# Contactin-4 (Cntn4) in Rattus norvegicus

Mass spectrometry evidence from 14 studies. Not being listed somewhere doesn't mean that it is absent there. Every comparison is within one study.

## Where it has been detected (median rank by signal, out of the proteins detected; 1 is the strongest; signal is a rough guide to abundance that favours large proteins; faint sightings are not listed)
- frontal cortex  rank 1200 of 6700 (1 study)
- neurointermediate lobe of pituitary  rank 2200 of 7400 (2 studies, 2100 to 2200)
- lateral septum  rank 1600 of 3800 (1 study)
- kidney  rank 1800 of 2900 (1 study)
- spinal cord  rank 2800 of 6600 (3 studies, 2600 to 4800)
- hippocampus  rank 3500 of 8500 (2 studies, 3400 to 3600)
- medial prefrontal cortex  rank 2600 of 4500 (1 study)
- brain  rank 3200 of 5500 (2 studies, 1800 to 4600)
- medial amygdala  rank 3000 of 4500 (1 study)

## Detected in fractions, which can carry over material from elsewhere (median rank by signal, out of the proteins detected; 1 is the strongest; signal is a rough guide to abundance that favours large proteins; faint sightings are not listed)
- cortical neurons, cell surface  rank 220 of 830 (1 study)
- frontal cortex, synaptosomes  rank 900 of 6700 (1 study)